# Pseudomonas aeruginosa hom, Homoserine dehydrogenase

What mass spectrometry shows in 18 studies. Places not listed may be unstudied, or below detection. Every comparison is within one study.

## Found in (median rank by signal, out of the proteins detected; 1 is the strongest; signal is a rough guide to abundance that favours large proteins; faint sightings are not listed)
• cultured cells (Pseudomonas aeruginosa with Pseudomonas phage phiKZ) | #350 of 3000 (2 studies, 300 to 400)
• cultured cells | #480 of 2700 (14 studies, middle half 400 to 630)
• cultured cells (Pseudomonas aeruginosa with Pseudomonas phage WCHPA-P1) | #550 of 3400 (1 study)
• intracellular in epithelial cells (Pseudomonas aeruginosa with Homo sapiens) | #760 of 4200 (1 study)

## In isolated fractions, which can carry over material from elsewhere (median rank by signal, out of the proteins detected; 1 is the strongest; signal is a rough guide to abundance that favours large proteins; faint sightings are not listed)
• cultured cells, soluble fraction | #350 of 2200 (1 study)
• cultured cells, membranes | #750 of 3600 (1 study)

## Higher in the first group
• Pseudomonas aeruginosa UCBPP-PA14 cells in MOPS minimal medium | nutrient-replete growth vs 48 h nitrogen starvation | 3.5× (n=4)

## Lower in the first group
• Pseudomonas aeruginosa clinical isolate LESB58 grown in cation-adjusted Mueller-Hinton broth | carbenicillin (4 h) vs untreated 4 h control | 1.6× (n=4)